## FRRS1L DOMON domain-containing protein FRRS1L, Homo sapiens

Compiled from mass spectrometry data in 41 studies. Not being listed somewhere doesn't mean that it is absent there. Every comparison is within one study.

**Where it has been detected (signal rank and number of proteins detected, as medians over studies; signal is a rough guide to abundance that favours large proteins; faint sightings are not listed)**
* cerebrospinal fluid: rank 620 of 1100 (10 studies, middle half 560 to 760)
* temporal lobe: rank 1400 of 3800 (1 study)
* CA1 region of hippocampus: rank 1700 of 5300 (1 study)
* parietal cortex: rank 1500 of 3700 (1 study)
* entorhinal cortex: rank 1700 of 4800 (1 study)
* white matter: rank 2100 of 6900 (1 study)
* cerebellum: rank 1800 of 3700 (3 studies, 1400 to 2000)
* occipital cortex: rank 1800 of 3800 (1 study)
* perirhinal cortex: rank 2100 of 4900 (1 study)
* cortical organoids: rank 2400 of 6100 (1 study)
* dentate gyrus: rank 2200 of 4900 (1 study)
* cerebral cortex: rank 2300 of 5500 (4 studies, 2100 to 2700)
* hippocampal graft (Homo sapiens with Mus musculus): rank 2800 of 7600 (1 study)
* MAST109 cells: rank 3000 of 8700 (1 study)
* premotor cortex: rank 2100 of 3700 (1 study)
* temporal cortex: rank 2400 of 4800 (2 studies, 2200 to 2500)
* hippocampus: rank 2400 of 4200 (3 studies, 1600 to 2800)
* frontal cortex: rank 2400 of 3900 (4 studies, 2100 to 2900)
* substantia nigra: rank 2900 of 5000 (2 studies, 2400 to 3500)
* brain: rank 2600 of 3800 (1 study)
* Mast97 cells: rank 4200 of 8700 (1 study)
* KCNR cells: rank 4600 of 8700 (1 study)
* prefrontal cortex: rank 4600 of 8500 (1 study)
* cerebral organoids: rank 5000 of 7800 (1 study)
* iPSC-derived neural cells: rank 5600 of 8300 (1 study)

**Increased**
* cortical organoids (IDMA medium) vs undifferentiated iPSCs [10-week cortical organoids differentiated from human induced pluripotent stem cells vs human induced pluripotent stem cells (UCLiOO017-A-1 line)]: quantified only in IDMA organoid (n=3)
* cortical organoids (BrainPhys medium) vs undifferentiated iPSCs [10-week cortical organoids differentiated from human induced pluripotent stem cells vs human induced pluripotent stem cells (UCLiOO017-A-1 line)]: quantified only in BrainPhys organoid (n=3)
* 14 days of differentiation (PBS) vs undifferentiated [human neural stem cells differentiated in culture for 14 days vs human neural stem cells in culture]: quantified only in PBS (n=3)
* day 8 vs day 0 of neuronal differentiation [H9 human embryonic stem cells differentiating into induced neurons by NGN2 induction]: 2.5× (n=2)
* day 10 vs day 0 of neuronal differentiation [H9 human embryonic stem cells differentiating into induced neurons by NGN2 induction]: 3.4× (n=2)
* day 12 vs day 0 of neuronal differentiation [H9 human embryonic stem cells differentiating into induced neurons by NGN2 induction]: 4.2× (n=2)
* FT671 vs DMSO, undifferentiated [human SH-SY5Y neuroblastoma cells]: quantified only in Undiff FT671 (n=3)
* differentiation for 10 days vs undifferentiated, wild type [human SH-SY5Y neuroblastoma cells]: 2.1× (n=3)

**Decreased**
* subarachnoid hemorrhage vs control [cerebrospinal fluid from human patients]: 3.7× (n=4)
* day 1 vs day 0 of neuronal differentiation [H9 human embryonic stem cells differentiating into induced neurons by NGN2 induction]: 1.4× (n=2)
* day 2 vs day 0 of neuronal differentiation [H9 human embryonic stem cells differentiating into induced neurons by NGN2 induction]: 1.4× (n=2)
* day 4 vs day 0 of neuronal differentiation [H9 human embryonic stem cells differentiating into induced neurons by NGN2 induction]: 1.4× (n=2)
* 12 h after enzymatic dissociation vs undissociated monolayer [human induced pluripotent stem cell-derived retinal pigment epithelium monolayers]: 1.5× (n=3)
* 48 h after enzymatic dissociation vs undissociated monolayer [human induced pluripotent stem cell-derived retinal pigment epithelium monolayers]: 1.6× (n=3)

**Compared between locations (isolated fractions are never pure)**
* density fraction 4 (endo-lysosomal-enriched EVs) vs fraction 1 (plasma membrane-enriched EVs) [extracellular vesicles isolated by density gradient from postmortem brain tissue of individuals with Alzheimer's disease]: 2.5× lower (n=8)
* density fraction 8 vs fraction 1 [extracellular vesicles isolated by density gradient from postmortem brain tissue of individuals with Alzheimer's disease]: 2.6× lower (n=5)